**CXorf38 (Chromosome X open reading frame 38), Chlorocebus sabaeus [A0A0D9RNE9]**

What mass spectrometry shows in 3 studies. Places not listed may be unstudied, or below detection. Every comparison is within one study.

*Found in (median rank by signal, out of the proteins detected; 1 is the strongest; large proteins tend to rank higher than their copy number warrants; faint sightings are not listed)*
Vero E6 cells  no. 1700 of 5100 (2 studies, 1200 to 2200)
Vero E6 cells (Chlorocebus sabaeus with Severe acute respiratory syndrome coronavirus 2)  no. 2000 of 5200 (2 studies, 1200 to 2800)
COS-7 cells  no. 4700 of 7900 (1 study)